Title: Fecal metabolites of saline-infused conventional and germ-free C57BL/6 mice (1 to 339 of 678)

Feces were collected from male and female C57BL/6 mice that had carried a saline-filled osmotic minipump for four weeks. This saline group is the control arm of a study of chronic angiotensin II infusion, a standard model of hypertension. It includes both conventionally raised mice, which have a gut microbiota, and germ-free mice, which have none. Comparing the two helps show which fecal metabolites depend on gut microbes.

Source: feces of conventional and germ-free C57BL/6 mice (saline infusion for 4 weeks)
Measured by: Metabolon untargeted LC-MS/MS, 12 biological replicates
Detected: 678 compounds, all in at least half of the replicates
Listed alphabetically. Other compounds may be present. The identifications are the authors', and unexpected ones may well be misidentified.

1,1-Kestotetraose [seen in 6 of 12]
1-(3-Aminopropyl)-2-pyrrolidone [seen in 9 of 12]
1-Carboxyethylvaline [seen in 8 of 12]
1-Kestose [seen in 9 of 12]
1-Methyl-4-imidazoleacetic acid
1-Methyladenine [seen in 8 of 12]
1-Methyladenosine [seen in 9 of 12]
1-Methylguanosine [seen in 11 of 12]
1-Methylinosine [seen in 9 of 12]
1-Methylnicotinamide [seen in 10 of 12]
1-Pyrroline-5-carboxylic acid [seen in 7 of 12]
1-Ribosylimidazoleacetic acid [seen in 7 of 12]
10-Hydroxystearic acid [seen in 7 of 12]
12(13)-EpOME
12,13-DiHOME
13-HODE or 9-HODE
16-Hydroxypalmitic acid
2',3'-Cyclic UMP [seen in 6 of 12]
2'-CMP or 3'-CMP [seen in 6 of 12]
2'-Deoxyuridine [seen in 11 of 12]
2'-O-Methylcytidine [seen in 10 of 12]
2'-O-Methyluridine [seen in 9 of 12]
2,3-Dihydroxyisovaleric acid [seen in 7 of 12]
2,4,6-Trihydroxybenzoic acid
2-Acetamidophenol sulfate [seen in 6 of 12]
2-Aminoadipic acid
2-Hydroxy-3-methylvaleric acid [seen in 6 of 12]
2-Hydroxyadipic acid [seen in 6 of 12]
2-Hydroxyarachidic acid
2-Hydroxybehenic acid
2-Hydroxydecanoic acid
2-Hydroxyglutaric acid [seen in 9 of 12]
2-Hydroxyisovaleric acid [seen in 9 of 12]
2-Hydroxylignoceric acid
2-Hydroxypalmitic acid
2-Hydroxyphenylacetic acid [seen in 6 of 12]
2-Hydroxyquinoline
2-Hydroxystearic acid
2-Isopropylmalic acid [seen in 7 of 12]
2-Keto-3-deoxygluconic acid
2-Methylcitric acid or Homocitric acid [seen in 6 of 12]
2-Oxindole-3-acetic acid
2-Oxoadipic acid
2-Oxoarginine
2-Oxoglutaric acid
3,5-Dihydroxybenzoic acid [seen in 7 of 12]
3-(4-Hydroxyphenyl)propionic acid [seen in 6 of 12]
3-Aminoisobutyric acid [seen in 6 of 12]
3-Dehydroshikimic acid [seen in 7 of 12]
3-Deoxy-D-manno-octulosonic acid
3-Hydroxy-3-methylglutaric acid
3-Hydroxyadipic acid [seen in 8 of 12]
3-Hydroxybehenic acid [seen in 9 of 12]
3-Hydroxybutyric acid [seen in 6 of 12]
3-Hydroxyhexadecanoic acid
3-Hydroxyisovaleric acid
3-Hydroxyphenylacetic acid [seen in 6 of 12]
3-Hydroxypropylmercapturic acid [seen in 8 of 12]
3-Hydroxysebacic acid
3-Hydroxysuberic acid [seen in 11 of 12]
3-Ketosphinganine [seen in 10 of 12]
3-Methyl-2-oxobutanoic acid [seen in 7 of 12]
3-Methyl-2-oxopentanoic acid [seen in 7 of 12]
3-Methyladipic acid [seen in 6 of 12]
3-Methylglutaconic acid [seen in 6 of 12]
3-Phenylpropanoic acid [seen in 6 of 12]
3-Ureidoisobutyric acid [seen in 9 of 12]
3-Ureidopropionic acid
4-Acetamidobutanoic acid [seen in 6 of 12]
4-Guanidinobutanoic acid
4-Hydroxycinnamic acid
4-Hydroxycinnamic acid sulfate [seen in 7 of 12]
4-Hydroxyhippuric acid [seen in 7 of 12]
4-Hydroxymandelic acid [seen in 7 of 12]
4-Hydroxyphenylacetic acid [seen in 6 of 12]
4-Hydroxyphenyllactic acid
4-Hydroxyphenylpyruvic acid [seen in 10 of 12]
4-Methyl-2-oxopentanoic acid [seen in 7 of 12]
4-Methylthio-2-oxobutanoic acid [seen in 6 of 12]
4-Pyridoxic acid
5'-Methylthioadenosine
5,6-Dihydrouridine
5-Aminovaleric acid
5-Aminovaleric acid betaine [seen in 6 of 12]
5-Hydroxyhexanoic acid [seen in 10 of 12]
5-Hydroxyindoleacetic acid [seen in 6 of 12]
5-Hydroxylysine [seen in 10 of 12]
5-Methyl-2'-deoxycytidine
5-Methylcytidine
5-Methylcytosine [seen in 11 of 12]
5-Methyluridine
6-Hydroxynicotinic acid [seen in 7 of 12]
6-Oxopiperidine-2-carboxylic acid [seen in 9 of 12]
7-HOCA [seen in 11 of 12]
7-Hydroxycholesterol [seen in 9 of 12]
7-Ketodeoxycholic acid [seen in 6 of 12]
7-Ketolithocholic acid [seen in 6 of 12]
7-Methylguanine
9,10-DiHOME
Aconitic acid
Adenine
Adenosine
Adipic acid [seen in 6 of 12]
Afromosin [seen in 9 of 12]
Agmatine [seen in 8 of 12]
Alanine
Alanylleucine
Allantoin [seen in 10 of 12]
allo-Threonine [seen in 7 of 12]
alpha-Ketoglutaramate
alpha-Muricholic acid [seen in 6 of 12]
alpha-Tocopherol
alpha-Tocopherol acetate
alpha-Tocotrienol
Anserine
Anthranilic acid [seen in 6 of 12]
Apigenin
Apigenin 7-O-(6-malonylglucoside) [seen in 6 of 12]
Arabinose
Arabitol or Xylitol
Arabonic acid or Xylonic acid
Arachidonic acid
Arachidonoyl ethanolamide [seen in 8 of 12]
Arginine
Argininic acid
Asparagine
Aspartic acid
Azelaic acid
Benzoic acid
beta-Alanine [seen in 8 of 12]
beta-Citrylglutamic acid [seen in 8 of 12]
beta-Cryptoxanthin
beta-Guanidinopropionic acid [seen in 9 of 12]
beta-Muricholic acid
beta-Sitosterol
Betaine
Betonicine [seen in 11 of 12]
Bilirubin
Biliverdin
Biopterin [seen in 9 of 12]
Biotin [seen in 6 of 12]
Butyrylglycine [seen in 7 of 12]
Caffeic acid sulfate [seen in 7 of 12]
Campesterol
CAR 10:0 [seen in 6 of 12]
CAR 12:0 [seen in 10 of 12]
CAR 12:1 [seen in 7 of 12]
CAR 14:0 [seen in 9 of 12]
CAR 14:1 [seen in 10 of 12]
CAR 16:0
CAR 16:1
CAR 17:0 [seen in 11 of 12]
CAR 18:0
CAR 18:0;DC [seen in 11 of 12]
CAR 18:1
CAR 18:1;DC [seen in 10 of 12]
CAR 18:2
CAR 18:3 [seen in 8 of 12]
CAR 20:1 [seen in 7 of 12]
CAR 20:3
CAR 20:4
CAR 22:6 [seen in 7 of 12]
CAR 2:0
CAR 3:0 [seen in 9 of 12]
CAR 3:0;DC [seen in 9 of 12]
CAR 5:0
CAR 6:0 [seen in 6 of 12]
CAR 6:0;DC [seen in 8 of 12]
CAR 8:0 [seen in 8 of 12]
Carboxyethyl-GABA
Carnitine
Carotene diol
Cer 18:0;O2/16:0
Cer 18:0;O2/18:0
Cer 18:1;O2/16:0
Cer 18:1;O2/16:0;OH
Cer 18:1;O2/18:0
Cer 18:1;O2/18:1
Cer 18:2;O2/16:0
Cer 20:1;O2/20:0
Cer 32:1;O2
Cer 35:1;O2 [seen in 10 of 12]
Cer 38:1;O2 [seen in 10 of 12]
Cer 42:3;O2 [seen in 6 of 12]
chiro-Inositol [seen in 11 of 12]
Cholest-4-en-3-one
Cholesterol
Cholic acid [seen in 10 of 12]
Choline
Citric acid
Citrulline
CMP [seen in 6 of 12]
Creatine
Creatinine
Cystathionine [seen in 11 of 12]
Cysteic acid
Cysteine
Cysteinesulfinic acid
Cysteinylglycine
Cystine [seen in 6 of 12]
Cytidine
Cytosine
Daidzein
Daidzein sulfate
Daidzin [seen in 6 of 12]
delta-Tocopherol
Deoxyadenosine
Deoxycarnitine
Deoxycholic acid [seen in 9 of 12]
Deoxycytidine
Deoxyguanosine
Deoxyinosine
DG 14:0_18:2 [seen in 7 of 12]
DG 16:0_18:2
DG 16:0_18:3 [seen in 10 of 12]
DG 16:1_18:2 [seen in 6 of 12]
DG 18:0_18:2 [seen in 10 of 12]
DG 18:1_18:1 [seen in 9 of 12]
DG 18:1_18:2
DG 18:1_18:3
DG 18:1_20:4 [seen in 7 of 12]
DG 18:2_18:2
DG 18:2_18:3
DG 18:2_20:4
DG 18:2_22:6
DG 18:3_18:3
DG 34:3
DGDG 16:0/18:2
DGDG 16:0/18:3
DGDG 18:2/18:2
DGDG 18:2/18:3
DGDG 18:3/18:3 [seen in 10 of 12]
DGMG 16:0
DHA
Diacetylchitobiose
Diaminopimelic acid [seen in 6 of 12]
Digalactosylglycerol [seen in 9 of 12]
Dihydrobiopterin [seen in 8 of 12]
Dihydrocaffeic acid [seen in 6 of 12]
Dihydroferulic acid [seen in 7 of 12]
Dihydroorotic acid
Dimethylglycine [seen in 6 of 12]
Diosmetin
Docosanedioic acid [seen in 8 of 12]
Dodecanedioic acid [seen in 7 of 12]
Ectoine
Enterolactone [seen in 6 of 12]
EPA
Equol sulfate [seen in 9 of 12]
Ergosterol
Ergothioneine
Erythritol [seen in 6 of 12]
Erythronic acid
Erythrose [seen in 6 of 12]
Ethyl glucuronide [seen in 6 of 12]
Ethylmalonic acid [seen in 7 of 12]
FA 12:1;DC [seen in 11 of 12]
FA 14:1
FA 15:0
FA 16:1;DC [seen in 8 of 12]
FA 16:2
FA 16:3
FA 17:0
FA 17:1
FA 18:3
FA 19:0
FA 19:1
FA 20:0
FA 20:1
FA 20:2
FA 20:3
FA 22:1
FA 22:2
FA 22:4
FA 22:5
FA 24:6
FA 6:0 [seen in 10 of 12]
FA 7:0 [seen in 11 of 12]
FA 8:0 [seen in 11 of 12]
Ferulic acid
Ferulic acid 4-sulfate [seen in 7 of 12]
Feruloylputrescine [seen in 7 of 12]
Ferulylglycine [seen in 6 of 12]
Formiminoglutamic acid
Formononetin
Fructose
Fucitol [seen in 9 of 12]
Fucose
Fumaric acid [seen in 7 of 12]
Galactonic acid [seen in 10 of 12]
Galactosylglycerol [seen in 6 of 12]
gamma-Glutamyl-epsilon-lysine
gamma-Glutamylglutamine
gamma-Glutamylglycine [seen in 6 of 12]
gamma-Glutamylhistidine [seen in 8 of 12]
gamma-Glutamylisoleucine
gamma-Glutamylleucine
gamma-Glutamyllysine
gamma-Glutamylmethionine [seen in 11 of 12]
gamma-Glutamylphenylalanine
gamma-Glutamylthreonine [seen in 11 of 12]
gamma-Glutamyltryptophan [seen in 6 of 12]
gamma-Glutamyltyrosine
gamma-Tocopherol or beta-Tocopherol
gamma-Tocotrienol
Genistein
Genistein sulfate
Gentisic acid [seen in 6 of 12]
Gluconic acid [seen in 9 of 12]
Glucose
Glucuronic acid
Glutamic acid
Glutamic acid 5-methyl ester
Glutamine
Glutaminylleucine [seen in 8 of 12]
Glutaric acid [seen in 7 of 12]
Glutarylcarnitine [seen in 7 of 12]
Glyceric acid
Glycerol
Glycerol 3-phosphate
Glycerophosphocholine
Glycerophosphoethanolamine
Glycerophosphoglycerol
Glycerophosphoinositol
Glycerophosphoserine
Glycine
Glycitein
Glycomuricholic acid [seen in 9 of 12]
Glycylisoleucine
Glycylleucine
Glycylvaline
Guanidoacetic acid
Guanine
Guanosine
Gulonic acid [seen in 8 of 12]
Heptadecanoyl ethanolamide
Hexadecanedioic acid
Hexanoylglycine [seen in 6 of 12]
HexCer 18:1;O2/16:0 [seen in 9 of 12]

Many compounds come from the plant-based chow, including soy isoflavones (daidzein, genistein, formononetin), soyasaponins, chlorophyll breakdown products such as pheophorbide A, and plant galactolipids (MGDG and DGDG). Bacterial cell-wall and microbial metabolites such as diaminopimelic acid, N-acetylmuramic acid, secondary bile acids and indolepropionic acid also appear. Because germ-free and conventional animals are pooled here, compounds made by microbes may come mainly from the conventional mice.